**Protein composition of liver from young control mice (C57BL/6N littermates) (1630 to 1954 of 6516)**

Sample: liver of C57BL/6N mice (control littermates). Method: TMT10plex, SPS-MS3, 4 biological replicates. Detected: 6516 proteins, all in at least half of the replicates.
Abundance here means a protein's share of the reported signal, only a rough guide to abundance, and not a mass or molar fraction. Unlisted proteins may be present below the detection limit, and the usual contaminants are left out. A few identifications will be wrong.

rank,gene,protein,abundance (%)
1630,G6pdx,Glucose-6-phosphate 1-dehydrogenase X,0.012
1631,Mcm2,DNA replication licensing factor MCM2,0.012
1632,Rbm17,Splicing factor 45,0.012
1633,Map2k1,Dual specificity mitogen-activated protein kinase kinase 1,0.012
1634,Shank3,SH3 and multiple ankyrin repeat domains protein 3,0.012
1635,Safb2,Scaffold attachment factor B2,0.012
1636,Mrpl9,Large ribosomal subunit protein bL9m,0.012
1637,Rdh7,Retinol dehydrogenase 7,0.012
1638,Samhd1,Deoxynucleoside triphosphate triphosphohydrolase SAMHD1,0.012
1639,Uba2,SUMO-activating enzyme subunit 2,0.012
1640,Il16,Pro-interleukin-16,0.012
1641,Mrps7,Small ribosomal subunit protein uS7m,0.012
1642,Sdf2l1,Stromal cell-derived factor 2-like protein 1,0.012
1643,Ufd1,Ubiquitin recognition factor in ER-associated degradation protein 1,0.012
1644,Edf1,Endothelial differentiation-related factor 1,0.012
1645,Pbld2,Phenazine biosynthesis-like domain-containing protein 2,0.012
1646,Copg1,Coatomer subunit gamma-1,0.012
1647,Tbcel,Tubulin-specific chaperone cofactor E-like protein,0.012
1648,Emilin1,EMILIN-1,0.012
1649,Edc4,Enhancer of mRNA-decapping protein 4,0.012
1650,Apeh,Acylamino-acid-releasing enzyme,0.012
1651,Atxn10,Ataxin-10,0.012
1652,Preb,Guanine nucleotide-exchange factor SEC12,0.012
1653,Vat1,Synaptic vesicle membrane protein VAT-1 homolog,0.012
1654,Vps4b,Vacuolar protein sorting-associated protein 4B,0.012
1655,Rnmt,mRNA cap guanine-N(7) methyltransferase,0.012
1656,Arfgap1,ADP-ribosylation factor GTPase-activating protein 1,0.012
1657,Hsd17b12,Very-long-chain 3-oxoacyl-CoA reductase,0.012
1658,Cox4i1,"Cytochrome c oxidase subunit 4 isoform 1, mitochondrial",0.012
1659,Rilp,Rab-interacting lysosomal protein,0.012
1660,Prp4k,Serine/threonine-protein kinase PRP4 homolog,0.012
1661,Mrpl13,Large ribosomal subunit protein uL13m,0.012
1662,Cherp,Calcium homeostasis endoplasmic reticulum protein,0.012
1663,Erap1,Endoplasmic reticulum aminopeptidase 1,0.012
1664,Sbds,Ribosome maturation protein SBDS,0.012
1665,Prkar1a,cAMP-dependent protein kinase type I-alpha regulatory subunit,0.012
1666,Brd4,Bromodomain-containing protein 4,0.012
1667,Nop2,28S rRNA (cytosine-C(5))-methyltransferase,0.012
1668,Fkbp8,Peptidyl-prolyl cis-trans isomerase FKBP8,0.012
1669,Rwdd1,RWD domain-containing protein 1,0.012
1670,Tdo2,"Tryptophan 2,3-dioxygenase",0.012
1671,Dido1,Death-inducer obliterator 1,0.012
1672,Cdv3,Protein CDV3,0.012
1673,Ap2m1,AP-2 complex subunit mu,0.012
1674,Mthfd1l,"Monofunctional C1-tetrahydrofolate synthase, mitochondrial",0.012
1675,Bola1,BolA-like protein 1,0.012
1676,Arhgef1,Rho guanine nucleotide exchange factor 1,0.012
1677,Rtn4ip1,"NAD(P)H oxidoreductase RTN4IP1, mitochondrial",0.012
1678,Flot1,Flotillin-1,0.012
1679,Apoc2,Apolipoprotein C-II,0.012
1680,Abraxas2,BRISC complex subunit Abraxas 2,0.012
1681,Ppfibp1,Liprin-beta-1,0.012
1682,Ecpas,Proteasome adapter and scaffold protein ECM29,0.011
1683,Ahsa1,Activator of 90 kDa heat shock protein ATPase homolog 1,0.011
1684,Faah,Fatty-acid amide hydrolase 1,0.011
1685,Pnkp,Bifunctional polynucleotide phosphatase/kinase,0.011
1686,Mrpl17,Large ribosomal subunit protein bL17m,0.011
1687,H2-K1,"H-2 class I histocompatibility antigen, K-B alpha chain",0.011
1688,Lgals3,Galectin-3,0.011
1689,Ssbp1,"Single-stranded DNA-binding protein, mitochondrial",0.011
1690,Parva,Alpha-parvin,0.011
1691,Etf1,Eukaryotic peptide chain release factor subunit 1,0.011
1692,Lig3,DNA ligase 3,0.011
1693,Ptprf,Receptor-type tyrosine-protein phosphatase F,0.011
1694,Psat1,Phosphoserine aminotransferase,0.011
1695,Coq6,"Ubiquinone biosynthesis monooxygenase COQ6, mitochondrial",0.011
1696,Hmox2,Heme oxygenase 2,0.011
1697,Baiap2l1,BAR/IMD domain-containing adapter protein 2-like 1,0.011
1698,Evl,Ena/VASP-like protein,0.011
1699,P4ha1,Prolyl 4-hydroxylase subunit alpha-1,0.011
1700,Usp14,Ubiquitin carboxyl-terminal hydrolase 14,0.011
1701,Kmo,Kynurenine 3-monooxygenase,0.011
1702,Hpgd,15-hydroxyprostaglandin dehydrogenase [NAD(+)],0.011
1703,Rnf40,E3 ubiquitin-protein ligase BRE1B,0.011
1704,Gatad2b,Transcriptional repressor p66-beta,0.011
1705,Ccs,Copper chaperone for superoxide dismutase,0.011
1706,Pnpla8,Calcium-independent phospholipase A2-gamma,0.011
1707,Mrpl40,Large ribosomal subunit protein mL40,0.011
1708,Mob1a/Mob1b,MOB kinase activator 1A,0.011
1709,Fip1l1,Pre-mRNA 3'-end-processing factor FIP1,0.011
1710,Golim4,Golgi integral membrane protein 4,0.011
1711,Vamp8,Vesicle-associated membrane protein 8,0.011
1712,Myo1e,Unconventional myosin-Ie,0.011
1713,Apoa5,Apolipoprotein A-V,0.011
1714,Itch,E3 ubiquitin-protein ligase Itchy,0.011
1715,Msh6,DNA mismatch repair protein Msh6,0.011
1716,Clpp,"ATP-dependent Clp protease proteolytic subunit, mitochondrial",0.011
1717,Man1a1,"Mannosyl-oligosaccharide 1,2-alpha-mannosidase IA",0.011
1718,Arid1a,AT-rich interactive domain-containing protein 1A,0.011
1719,Cfh,Complement factor H,0.011
1720,Selenbp1,Methanethiol oxidase,0.011
1721,Gcsh,"Glycine cleavage system H protein, mitochondrial",0.011
1722,Nsun2,RNA cytosine C(5)-methyltransferase NSUN2,0.011
1723,Phgdh,D-3-phosphoglycerate dehydrogenase,0.011
1724,Nes,Nestin,0.011
1725,Ipo7,Importin-7,0.011
1726,Plxnb2,Plexin-B2,0.011
1727,Dkc1,H/ACA ribonucleoprotein complex subunit DKC1,0.011
1728,Urad,2-oxo-4-hydroxy-4-carboxy-5-ureidoimidazoline decarboxylase,0.011
1729,Tsnax,Translin-associated protein X,0.011
1730,Gns,N-acetylglucosamine-6-sulfatase,0.011
1731,Magi3,"Membrane-associated guanylate kinase, WW and PDZ domain-containing protein 3",0.011
1732,Yme1l1,ATP-dependent zinc metalloprotease YME1L1,0.011
1733,Thbs1,Thrombospondin-1,0.011
1734,Usp8,Ubiquitin carboxyl-terminal hydrolase 8,0.011
1735,Atp11c,Phospholipid-transporting ATPase 11C,0.011
1736,Igfbp7,Insulin-like growth factor-binding protein 7,0.011
1737,Glrx5,"Glutaredoxin-related protein 5, mitochondrial",0.011
1738,Eny2,Transcription and mRNA export factor ENY2,0.011
1739,Cdh1,Cadherin-1,0.011
1740,Gch1,GTP cyclohydrolase 1,0.011
1741,Adprs,ADP-ribosylhydrolase ARH3,0.011
1742,Cdc42,Cell division control protein 42 homolog,0.011
1743,Clmn,Calmin,0.011
1744,Atp1b1,Sodium/potassium-transporting ATPase subunit beta-1,0.011
1745,Hexim1,Protein HEXIM1,0.011
1746,Cirbp,Cold-inducible RNA-binding protein,0.011
1747,Tagln,Transgelin,0.011
1748,Dnajc2,DnaJ homolog subfamily C member 2,0.011
1749,Ddx6,Probable ATP-dependent RNA helicase DDX6,0.011
1750,Dennd5b,DENN domain-containing protein 5B,0.011
1751,Rxra,Retinoic acid receptor RXR-alpha,0.011
1752,Fam98a,Protein FAM98A,0.011
1753,Cbr4,3-oxoacyl-[acyl-carrier-protein] reductase,0.011
1754,Ociad1,OCIA domain-containing protein 1,0.011
1755,Cope,Coatomer subunit epsilon,0.011
1756,Abcf3,ATP-binding cassette sub-family F member 3,0.011
1757,Gusb,Beta-glucuronidase,0.011
1758,Cstf2,Cleavage stimulation factor subunit 2,0.011
1759,Dnajc8,DnaJ homolog subfamily C member 8,0.011
1760,Eif3l,Eukaryotic translation initiation factor 3 subunit L,0.011
1761,Pkp2,Plakophilin-2,0.011
1762,Eif2ak2,"Interferon-induced, double-stranded RNA-activated protein kinase",0.011
1763,Ubfd1,Ubiquitin domain-containing protein UBFD1,0.011
1764,Tmem214,Transmembrane protein 214,0.011
1765,Dock7,Dedicator of cytokinesis protein 7,0.011
1766,Pml,Protein PML,0.011
1767,Cc2d1b,Coiled-coil and C2 domain-containing protein 1B,0.011
1768,Scamp1,Secretory carrier-associated membrane protein 1,0.011
1769,Rnf20,E3 ubiquitin-protein ligase BRE1A,0.011
1770,Inpp1,Inositol polyphosphate 1-phosphatase,0.011
1771,Eif2d,Eukaryotic translation initiation factor 2D,0.011
1772,Rpa1,Replication protein A 70 kDa DNA-binding subunit,0.011
1773,H2ax,Histone H2AX,0.011
1774,Snu13,NHP2-like protein 1,0.011
1775,Rps6ka3,Ribosomal protein S6 kinase alpha-3,0.011
1776,Htatsf1,17S U2 SnRNP complex component HTATSF1,0.011
1777,Ik,Protein Red,0.011
1778,Chordc1,Cysteine and histidine-rich domain-containing protein 1,0.011
1779,Dglucy,"D-glutamate cyclase, mitochondrial",0.011
1780,Emc7,Endoplasmic reticulum membrane protein complex subunit 7,0.011
1781,Adnp,Activity-dependent neuroprotector homeobox protein,0.011
1782,Tomm34,Mitochondrial import receptor subunit TOM34,0.011
1783,Pakap,PALM2-AKAP2 fusion protein,0.011
1784,Zmynd8,"Zinc finger, MYND-type containing 8",0.011
1785,Ndufs8,"NADH dehydrogenase [ubiquinone] iron-sulfur protein 8, mitochondrial",0.011
1786,Kif21a,Kinesin-like protein KIF21A,0.011
1787,Tnrc6b,Trinucleotide repeat-containing gene 6B protein,0.011
1788,Grsf1,G-rich sequence factor 1,0.011
1789,Plekha5,"Pleckstrin homology domain containing, family A member 5",0.011
1790,Shtn1,Shootin-1,0.011
1791,Fam50a,Protein FAM50A,0.01
1792,Gorasp2,Golgi reassembly-stacking protein 2,0.01
1793,Ehd4,EH domain-containing protein 4,0.01
1794,Ngef,Ephexin-1,0.01
1795,Nrdc,Nardilysin,0.01
1796,Plbd1,Phospholipase B-like 1,0.01
1797,Hgs,Hepatocyte growth factor-regulated tyrosine kinase substrate,0.01
1798,Nipsnap3b,Protein NipSnap homolog 3B,0.01
1799,Ppp1r10,Serine/threonine-protein phosphatase 1 regulatory subunit 10,0.01
1800,Ppcs,Phosphopantothenate--cysteine ligase,0.01
1801,Gatad2a,Transcriptional repressor p66 alpha,0.01
1802,Mrpl51,Large ribosomal subunit protein mL51,0.01
1803,Ccdc6,Coiled-coil domain-containing protein 6,0.01
1804,Aldh1a7,"Aldehyde dehydrogenase, cytosolic 1",0.01
1805,Ccdc91,Coiled-coil domain-containing protein 91,0.01
1806,Abi1,Abl interactor 1,0.01
1807,Cdh2,Cadherin-2,0.01
1808,Thoc2,THO complex subunit 2,0.01
1809,Pex1,Peroxisomal ATPase PEX1,0.01
1810,Actr1b,Beta-centractin,0.01
1811,Prorsd1,Prolyl-tRNA synthetase associated domain-containing protein 1,0.01
1812,Aarsd1,Alanyl-tRNA editing protein Aarsd1,0.01
1813,Prps1,Ribose-phosphate pyrophosphokinase 1,0.01
1814,Cwc15,Spliceosome-associated protein CWC15 homolog,0.01
1815,Mcat,"Malonyl-CoA-acyl carrier protein transacylase, mitochondrial",0.01
1816,Gpx7,Glutathione peroxidase 7,0.01
1817,Hnrnph3,Heterogeneous nuclear ribonucleoprotein H3,0.01
1818,L2hgdh,"L-2-hydroxyglutarate dehydrogenase, mitochondrial",0.01
1819,Pon1,Serum paraoxonase/arylesterase 1,0.01
1820,H2-D1/H2-L,"H-2 class I histocompatibility antigen, D-B alpha chain",0.01
1821,Pik3ap1,Phosphoinositide 3-kinase adapter protein 1,0.01
1822,Cmbl,Carboxymethylenebutenolidase homolog,0.01
1823,Ephx1,Epoxide hydrolase 1,0.01
1824,Uqcc3,Ubiquinol-cytochrome-c reductase complex assembly factor 3,0.01
1825,Cyp2d10,Cytochrome P450 2D10,0.01
1826,Gstm6,Glutathione S-transferase Mu 6,0.01
1827,Psmd13,26S proteasome non-ATPase regulatory subunit 13,0.01
1828,Prelp,Prolargin,0.01
1829,Os9,Protein OS-9,0.01
1830,Mrpl16,Large ribosomal subunit protein uL16m,0.01
1831,Ppt1,Palmitoyl-protein thioesterase 1,0.01
1832,Sri,Sorcin,0.01
1833,Txnrd1,"Thioredoxin reductase 1, cytoplasmic",0.01
1834,Kpna2,Importin subunit alpha-1,0.01
1835,Nfix,Nuclear factor 1,0.01
1836,Gbe1,"1,4-alpha-glucan-branching enzyme",0.01
1837,Ppil2,RING-type E3 ubiquitin-protein ligase PPIL2,0.01
1838,Ppif,"Peptidyl-prolyl cis-trans isomerase F, mitochondrial",0.01
1839,Creld2,Protein disulfide isomerase Creld2,0.01
1840,Prpf4,U4/U6 small nuclear ribonucleoprotein Prp4,0.01
1841,Mcm6,DNA replication licensing factor MCM6,0.01
1842,Erh,Enhancer of rudimentary homolog,0.01
1843,Pfkm,"ATP-dependent 6-phosphofructokinase, muscle type",0.01
1844,Gtf2b,Transcription initiation factor IIB,0.01
1845,Snta1,Alpha-1-syntrophin,0.01
1846,Ncbp3,Nuclear cap-binding protein subunit 3,0.01
1847,Cpped1,Serine/threonine-protein phosphatase CPPED1,0.0099
1848,Anxa3,Annexin A3,0.0099
1849,Cenpv,Centromere protein V,0.0099
1850,Cggbp1,CGG triplet repeat-binding protein 1,0.0099
1851,Uchl5,Ubiquitin carboxyl-terminal hydrolase isozyme L5,0.0099
1852,Zhx3,Zinc fingers and homeoboxes protein 3,0.0099
1853,Anp32e,Acidic leucine-rich nuclear phosphoprotein 32 family member E,0.0099
1854,Mrto4,mRNA turnover protein 4 homolog,0.0099
1855,Q5EBG8,Uncharacterized protein C1orf50 homolog,0.0099
1856,Cyp27a1,"Sterol 26-hydroxylase, mitochondrial",0.0099
1857,Usp10,Ubiquitin carboxyl-terminal hydrolase 10,0.0099
1858,Atp6v1d,V-type proton ATPase subunit D,0.0099
1859,Rbm28,RNA-binding protein 28,0.0099
1860,Acot7,Cytosolic acyl coenzyme A thioester hydrolase,0.0099
1861,Gak,Cyclin-G-associated kinase,0.0099
1862,Igtp,Immunity-related GTPase family M protein 3,0.0099
1863,Efl1,Elongation factor-like GTPase 1,0.0099
1864,Ptgr3,Prostaglandin reductase-3,0.0098
1865,Setd2,Histone-lysine N-methyltransferase SETD2,0.0098
1866,Arhgap1,Rho GTPase-activating protein 1,0.0098
1867,Ldhd,"Probable D-lactate dehydrogenase, mitochondrial",0.0098
1868,Mtarc1,Mitochondrial amidoxime-reducing component 1,0.0098
1869,Txlng,Gamma-taxilin,0.0098
1870,Birc6,Dual E2 ubiquitin-conjugating enzyme/E3 ubiquitin-protein ligase BIRC6,0.0098
1871,Asrgl1,Isoaspartyl peptidase/L-asparaginase,0.0098
1872,Cxadr,Coxsackievirus and adenovirus receptor homolog,0.0098
1873,Pfdn6,Prefoldin subunit 6,0.0098
1874,Ces3a/Ces3b,Carboxylesterase 3A,0.0098
1875,Gtpbp1,GTP-binding protein 1,0.0098
1876,Smarca2,SWI/SNF-related matrix-associated actin-dependent regulator of chromatin subfamily A member 2,0.0098
1877,Oxsm,"3-oxoacyl-[acyl-carrier-protein] synthase, mitochondrial",0.0098
1878,Arfip1,Arfaptin-1,0.0097
1879,Scpep1,Retinoid-inducible serine carboxypeptidase,0.0097
1880,Slc25a3,Solute carrier family 25 member 3,0.0097
1881,Ago2,Protein argonaute-2,0.0097
1882,Coa3,"Cytochrome c oxidase assembly factor 3 homolog, mitochondrial",0.0097
1883,Cops3,COP9 signalosome complex subunit 3,0.0097
1884,Bin2,Bridging integrator 2,0.0097
1885,Nelfe,Negative elongation factor E,0.0097
1886,Fggy,FGGY carbohydrate kinase domain-containing protein,0.0097
1887,Cops5,COP9 signalosome complex subunit 5,0.0097
1888,Acadsb,"Short/branched chain specific acyl-CoA dehydrogenase, mitochondrial",0.0097
1889,Eif1,Eukaryotic translation initiation factor 1,0.0097
1890,Ptk2,Focal adhesion kinase 1,0.0097
1891,Ascc3,Activating signal cointegrator 1 complex subunit 3,0.0097
1892,Gcat,"2-amino-3-ketobutyrate coenzyme A ligase, mitochondrial",0.0096
1893,Mrpl43,Large ribosomal subunit protein mL43,0.0096
1894,Slc25a1,"Tricarboxylate transport protein, mitochondrial",0.0096
1895,Sec22b,Vesicle-trafficking protein SEC22b,0.0096
1896,Triobp,TRIO and F-actin-binding protein,0.0096
1897,Esyt1,Extended synaptotagmin-1,0.0096
1898,Psme3,Proteasome activator complex subunit 3,0.0096
1899,Gm2a,Ganglioside GM2 activator,0.0096
1900,Qki,KH domain-containing RNA-binding protein QKI,0.0096
1901,Tmbim6,Bax inhibitor 1,0.0096
1902,Pde4dip,Myomegalin,0.0096
1903,Ifi35,Interferon-induced 35 kDa protein homolog,0.0096
1904,Znf512,Zinc finger protein 512,0.0096
1905,Ddost,Dolichyl-diphosphooligosaccharide--protein glycosyltransferase 48 kDa subunit,0.0096
1906,Ndufaf1,"Complex I intermediate-associated protein 30, mitochondrial",0.0096
1907,Rpl22l1,Ribosomal protein eL22-like 1,0.0096
1908,Col12a1,Collagen alpha-1(XII) chain,0.0096
1909,Sf3a2,Splicing factor 3A subunit 2,0.0095
1910,Rcn2,Reticulocalbin-2,0.0095
1911,Esd,S-formylglutathione hydrolase,0.0095
1912,Bcl2l13,Bcl-2-like protein 13,0.0095
1913,Fkbp1a,Peptidyl-prolyl cis-trans isomerase FKBP1A,0.0095
1914,Srsf2,Serine/arginine-rich splicing factor 2,0.0095
1915,Fam162a,Protein FAM162A,0.0095
1916,Ctsl,Procathepsin L,0.0095
1917,Rap1b,Ras-related protein Rap-1b,0.0095
1918,Timm10,Mitochondrial import inner membrane translocase subunit Tim10,0.0095
1919,2900026A02Rik,RIKEN cDNA 2900026A02 gene,0.0095
1920,Gmfg,Glia maturation factor gamma,0.0095
1921,Sf3b3,Splicing factor 3B subunit 3,0.0095
1922,Zc3h4,Zinc finger CCCH domain-containing protein 4,0.0095
1923,Srsf9,Serine/arginine-rich splicing factor 9,0.0095
1924,Gapvd1,GTPase-activating protein and VPS9 domain-containing protein 1,0.0095
1925,Rbm4,RNA-binding protein 4,0.0095
1926,Ndufb11,"NADH dehydrogenase [ubiquinone] 1 beta subcomplex subunit 11, mitochondrial",0.0095
1927,Nid1,Nidogen-1,0.0095
1928,Eif3h,Eukaryotic translation initiation factor 3 subunit H,0.0095
1929,Dynll2,"Dynein light chain 2, cytoplasmic",0.0095
1930,Insr,Insulin receptor,0.0094
1931,Dennd4c,DENN domain-containing protein 4C,0.0094
1932,Chmp1b1,Charged multivesicular body protein 1B1,0.0094
1933,Pcnp,PEST proteolytic signal-containing nuclear protein,0.0094
1934,Lgmn,Legumain,0.0094
1935,Ifih1,Interferon-induced helicase C domain-containing protein 1,0.0094
1936,Prune1,Exopolyphosphatase PRUNE1,0.0094
1937,Txnl1,Thioredoxin-like protein 1,0.0094
1938,Itih3,Inter-alpha-trypsin inhibitor heavy chain H3,0.0094
1939,Hspa12a,Heat shock 70 kDa protein 12A,0.0094
1940,Ggcx,Vitamin K-dependent gamma-carboxylase,0.0094
1941,Rbm3,RNA-binding protein 3,0.0094
1942,Abcc2,ATP-binding cassette sub-family C member 2,0.0093
1943,Fetub,Fetuin-B,0.0093
1944,Mtfr1l,Mitochondrial fission regulator 1-like,0.0093
1945,Larp4,La-related protein 4,0.0093
1946,Sult2a1,Sulfotransferase 2A1,0.0093
1947,Kynu,Kynureninase,0.0093
1948,Ca5a,"Carbonic anhydrase 5A, mitochondrial",0.0093
1949,Tsg101,Tumor susceptibility gene 101 protein,0.0093
1950,Nup214,Nuclear pore complex protein Nup214,0.0093
1951,Smchd1,Structural maintenance of chromosomes flexible hinge domain-containing protein 1,0.0093
1952,Osbp,Oxysterol-binding protein 1,0.0093
1953,Scarb2,Lysosome membrane protein 2,0.0093
1954,Nploc4,Nuclear protein localization protein 4 homolog,0.0093